Homo sapiens HLA-E (HLA class I histocompatibility antigen, alpha chain E) (entries 1 to 181 of 362)

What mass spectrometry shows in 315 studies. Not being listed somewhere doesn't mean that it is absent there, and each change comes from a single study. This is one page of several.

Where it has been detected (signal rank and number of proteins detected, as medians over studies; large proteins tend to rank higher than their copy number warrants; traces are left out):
* AML cells [rank 660 of 6000 (3 studies, 520 to 3700)]
* thyroid [rank 530 of 2000 (2 studies, 150 to 920)]
* stratum corneum [rank 760 of 3500 (1 study)]
* tonsil [rank 840 of 3600 (2 studies, 290 to 1400)]
* spleen [rank 820 of 3200 (1 study)]
* HMy2.C1R cells [rank 1300 of 7700 (1 study)]
* LS1034 cells [rank 1400 of 7900 (1 study)]
* head and neck squamous cell carcinoma tumor [rank 1700 of 9200 (1 study)]
* CD4+ CAR-T cells [rank 1300 of 5100 (1 study)]
* platelets [rank 1100 of 3500 (5 studies, 600 to 1500)]
* anus [rank 930 of 2600 (1 study)]
* peripheral blood mononuclear cells [rank 1600 of 6300 (3 studies, 1600 to 1800)]
* blood platelets [rank 940 of 1900 (3 studies, 850 to 1200)]
* N/TERT-1 keratinocytes [rank 1800 of 6900 (1 study)]
* microglia [rank 1900 of 7200 (1 study)]
* endometrium [rank 1400 of 4000 (1 study)]
* CD4+ T cells [rank 2000 of 7700 (2 studies, 1200 to 2800)]
* blood neutrophils [rank 1500 of 3800 (7 studies, 860 to 1900)]
* TEX cells [rank 2000 of 6800 (1 study)]
* IMR-90 cells [rank 2200 of 8500 (1 study)]
* NB4 cells [rank 1500 of 3800 (1 study)]
* BT40 cells [rank 1700 of 4600 (1 study)]
* fibroblasts (Homo sapiens with Human betaherpesvirus 5) [rank 2100 of 6900 (1 study)]
* bile duct [rank 1700 of 4600 (1 study)]
* kidney [rank 2100 of 6400 (1 study)]
* monocyte-derived macrophages [rank 2000 of 5700 (6 studies, 760 to 3800)]
* Huh7 cells [rank 2200 of 7200 (3 studies, 770 to 3600)]
* HaCaT cells [rank 2100 of 6200 (4 studies, 440 to 5600)]
* blood [rank 1600 of 3400 (1 study)]
* MO3.13 cells [rank 1100 of 1700 (1 study)]
* femoral artery [rank 1700 of 3600 (1 study)]
* lymph node [rank 1200 of 2000 (1 study)]
* A431 cells [rank 2500 of 7900 (3 studies, 2400 to 3500)]
* NCI-H929 cells [rank 2600 of 8500 (1 study)]
* skeletal muscle [rank 1700 of 3900 (2 studies, 920 to 2600)]
* CD8+ T cells [rank 1500 of 2900 (1 study)]
* CD4+CCR6+ T cells [rank 2000 of 5000 (1 study)]
* seminal vesicle [rank 1300 of 1800 (1 study)]
* AML blasts [rank 2300 of 5800 (2 studies, 2000 to 2500)]
* thoracic aorta [rank 2500 of 6800 (1 study)]
* regulatory T cells [rank 1700 of 3100 (1 study)]
* CD3+ T cells [rank 1700 of 3100 (1 study)]
* acute myeloid leukemia cells [rank 2000 of 4300 (1 study)]
* conventional CD4+ T cells [rank 1700 of 3000 (1 study)]
* THP-1 cells (Homo sapiens with Mycobacterium marinum) [rank 1700 of 3100 (1 study)]
* glioblastoma primary cells [rank 1800 of 3200 (1 study)]
* temporal artery [rank 2000 of 4200 (1 study)]
* proximal tubular epithelial cells [rank 2500 of 6400 (1 study)]
* occipital artery [rank 2100 of 4200 (1 study)]
* mobilized peripheral blood CD34+ cells [rank 2900 of 8300 (1 study)]
* monocyte-derived mature dendritic cells (Homo sapiens with Human alphaherpesvirus 1) [rank 2000 of 3900 (1 study)]
* BT-20 cells [rank 2900 of 8100 (1 study)]
* lung microvascular endothelial cells [rank 2200 of 4600 (1 study)]
* Ewing sarcoma cells [rank 2800 of 7300 (1 study)]
* mature monocyte-derived dendritic cells (Homo sapiens with human herpesvirus 2) [rank 2100 of 3800 (1 study)]
* monocyte-derived mature dendritic cells (Homo sapiens with Human alphaherpesvirus 2) [rank 2100 of 3900 (1 study)]
* prostate [rank 2300 of 4700 (2 studies, 1100 to 3500)]
* neutrophils [rank 1900 of 3200 (3 studies, 1500 to 2000)]
* MUTZ-3 cells [rank 2200 of 4200 (1 study)]
* monocyte-derived mature dendritic cells [rank 2100 of 3900 (1 study)]
* CD8+ CAR-T cells [rank 2700 of 6400 (1 study)]
* skin [rank 2400 of 4800 (3 studies, 710 to 3000)]
* medulloblastoma [rank 3000 of 7200 (1 study)]
* lung [rank 3000 of 7300 (4 studies, 1800 to 4200)]
* skull [rank 2300 of 4200 (2 studies, 2000 to 2600)]
* vertebra [rank 2700 of 5700 (1 study)]
* liver [rank 2400 of 4600 (4 studies, 1100 to 4500)]
* DKFZ-BT40 cells [rank 2700 of 5600 (1 study)]
* pancreatic neuroendocrine neoplasm [rank 3000 of 7000 (1 study)]
* pancreatic tumor [rank 3300 of 8200 (2 studies, 1800 to 4800)]
* nasal mucosa [rank 2300 of 4000 (1 study)]
* monocytes [rank 2300 of 3900 (1 study)]
* synovial membrane [rank 3100 of 7000 (1 study)]
* leukemic stem/progenitor cells [rank 3300 of 7800 (1 study)]
* T cells [rank 2500 of 4400 (5 studies, 1100 to 2500)]
* liver spheroids [rank 2900 of 5900 (1 study)]
* T2 cells [rank 2600 of 4700 (1 study)]
* bronchoalveolar lavage fluid [rank 2500 of 4600 (1 study)]
* GAMG cells [rank 3200 of 7000 (2 studies, 2000 to 4400)]
* endothelial colony forming cells [rank 3500 of 8300 (1 study)]
* U251 cells [rank 2500 of 4400 (2 studies, 1500 to 3500)]
* dermal microvascular endothelial cells [rank 3100 of 6500 (1 study)]
* U937 cells [rank 2900 of 5800 (2 studies, 2000 to 3900)]
* low-density neutrophils [rank 2100 of 3100 (1 study)]
* mature monocyte-derived dendritic cells [rank 2400 of 3800 (1 study)]
* mature monocyte-derived dendritic cells (Homo sapiens with human herpesvirus 1) [rank 2400 of 3800 (1 study)]
* iPSC-derived macrophages [rank 3300 of 7200 (2 studies, 2500 to 4000)]
* melanoma [rank 3000 of 6100 (2 studies, 2500 to 3600)]
* SCaBER cells [rank 2900 of 5400 (1 study)]
* breast [rank 3400 of 7300 (1 study)]
* brain microvascular endothelial cells [rank 3200 of 6500 (2 studies, 2800 to 3600)]
* SW1463 cells [rank 3700 of 8600 (1 study)]
* placenta barrier model [rank 3400 of 7000 (1 study)]
* induced regulatory T cells [rank 2400 of 3500 (1 study)]
* MDA-MB-231 cells [rank 3600 of 8200 (6 studies, 360 to 5700)]
* foreskin fibroblasts [rank 3400 of 7200 (1 study)]
* umbilical vein endothelial cells [rank 3200 of 6200 (2 studies, 2800 to 3600)]
* pelvis [rank 3000 of 5400 (1 study)]
* HEK293 Flp-In cells [rank 3800 of 8400 (1 study)]
* right atrial appendage [rank 2600 of 3900 (1 study)]
* colon [rank 2800 of 4600 (4 studies, 1000 to 4300)]
* MM.1S cells [rank 3500 of 6800 (3 studies, 3100 to 4500)]
* keratinocytes [rank 2700 of 4300 (1 study)]
* Panc 10.05 cells [rank 3100 of 5500 (1 study)]
* memory T cells [rank 3200 of 5500 (1 study)]
* anterior lens capsule [rank 3200 of 5500 (1 study)]
* WM239A cells [rank 3600 of 7200 (1 study)]
* HUVEC [rank 4000 of 8500 (3 studies, 3500 to 4500)]
* kidney tubular epithelial cells [rank 4100 of 9200 (1 study)]
* RC-K8 cells [rank 3800 of 7800 (1 study)]
* ME-1 cells [rank 3300 of 5800 (1 study)]
* MCF10A cells [rank 3600 of 6800 (2 studies, 2200 to 4900)]
* ARPE-19 cells [rank 3900 of 8300 (1 study)]
* dermal lymphatic endothelial cells [rank 3000 of 4600 (1 study)]
* skull bone marrow [rank 2900 of 4300 (1 study)]
* LS180 cells [rank 4600 of 11000 (1 study)]
* aortic endothelial cells [rank 3400 of 6100 (2 studies, 2400 to 4500)]
* dermal fibroblasts [rank 3500 of 6200 (4 studies, 2200 to 4200)]
* metastatic pancreatic ductal adenocarcinoma tumor [rank 3700 of 7000 (1 study)]
* liver sinusoidal endothelial cells [rank 3700 of 6800 (1 study)]
* RKO cells [rank 3700 of 7000 (3 studies, 2200 to 4600)]
* jejunal mucosa [rank 3600 of 6400 (1 study)]
* primary hepatocytes [rank 3300 of 5400 (2 studies, 2900 to 3600)]
* liver endothelial cells [rank 4100 of 8400 (1 study)]
* naive T cells [rank 3400 of 5400 (1 study)]
* HMC3 cells [rank 4100 of 8100 (2 studies, 3900 to 4300)]
* MCF7 and T47D cells [rank 3900 of 7400 (1 study)]
* SW1990 cells [rank 3800 of 7000 (1 study)]
* HCT116 cells [rank 4100 of 7800 (7 studies, 3800 to 6100)]
* SD-1 cells [rank 3500 of 5700 (1 study)]
* DKFZ-BT66 cells [rank 3500 of 5700 (1 study)]
* KG-1 cells [rank 3600 of 6000 (1 study)]
* blood outgrowth endothelial cells [rank 4200 of 8300 (1 study)]
* THP-1 macrophages [rank 3500 of 5600 (3 studies, 460 to 3900)]
* ovarian tumor [rank 4000 of 7300 (3 studies, 3100 to 5000)]
* pancreatic islets [rank 3200 of 4700 (1 study)]
* HFFF-TERT fibroblasts (Homo sapiens with human cytomegalovirus) [rank 3600 of 5800 (1 study)]
* AsPC-1 cells [rank 3900 of 6700 (1 study)]
* peripheral blood leukemia cells [rank 3600 of 5600 (3 studies, 3500 to 3800)]
* MRC-5 cells [rank 3700 of 5900 (1 study)]
* 1BR3-hTERT cells [rank 4100 of 7400 (1 study)]
* THP-1 macrophages (Homo sapiens with Vaccinia virus) [rank 4100 of 7200 (1 study)]
* MDA-MB-468 cells [rank 4500 of 8800 (2 studies, 3900 to 5100)]
* brain endothelial cells [rank 4400 of 8500 (1 study)]
* SET-2 cells [rank 3700 of 5900 (1 study)]
* THP-1 cells [rank 3800 of 6000 (5 studies, 1800 to 4800)]
* kidney endothelial cells [rank 4500 of 8500 (1 study)]
* cardiac endothelial cells [rank 4500 of 8400 (1 study)]
* Jurkat cells [rank 4300 of 7700 (2 studies, 3200 to 5300)]
* colon mucosa [rank 3400 of 4900 (1 study)]
* lung endothelial cells [rank 4500 of 8500 (1 study)]
* JJN-3 cells [rank 4500 of 8400 (1 study)]
* liver metastasis [rank 4100 of 7000 (1 study)]
* KYSE-270 cells [rank 4500 of 8300 (1 study)]
* fibroblasts [rank 4200 of 7200 (2 studies, 3800 to 4600)]
* SK-MEL-28 cells [rank 5200 of 11000 (1 study)]
* bone marrow plasma cells [rank 3800 of 5900 (1 study)]
* HL-60 cells [rank 3800 of 5700 (1 study)]
* urothelial cells (Homo sapiens with BK polyomavirus) [rank 4400 of 7500 (1 study)]
* renal proximal tubular epithelial cells [rank 4400 of 7500 (1 study)]
* OVCAR-3 cells [rank 4700 of 8700 (2 studies, 4600 to 4800)]
* LP-1 cells [rank 4600 of 8100 (1 study)]
* urothelial cells [rank 4400 of 7500 (1 study)]
* MM6 cells [rank 3900 of 5900 (1 study)]
* transplanted colon organoids [rank 4200 of 6700 (1 study)]
* OECM-1 cells [rank 4100 of 6700 (1 study)]
* SU.86.86 cells [rank 4500 of 7900 (1 study)]
* PC-3 cells [rank 4500 of 7700 (2 studies)]
* colorectal cancer organoids [rank 4000 of 6200 (1 study)]
* renal proximal tubular epithelial cells (Homo sapiens with BK polyomavirus) [rank 4400 of 7500 (1 study)]
* HT-29 cells [rank 4800 of 8600 (2 studies, 3900 to 5600)]
* pericytes (Homo sapiens with Severe acute respiratory syndrome coronavirus 2) [rank 4100 of 6500 (1 study)]
* T24 cells [rank 4500 of 7700 (2 studies, 3900 to 5200)]
* SEM cells [rank 4700 of 8100 (1 study)]
* OCI-AML2 cells [rank 4100 of 6100 (1 study)]
* RS4;11 cells [rank 4000 of 5800 (1 study)]
* MOLT-4 cells [rank 4100 of 6100 (1 study)]
* HFFF-TERT fibroblasts (Homo sapiens with Human betaherpesvirus 5) [rank 4400 of 7000 (2 studies, 4100 to 4800)]
* HFFF2 cells [rank 4300 of 6700 (1 study)]
* jejunal enterocytes [rank 4200 of 6200 (1 study)]
* mesenchymal stem cells [rank 4400 of 6800 (1 study)]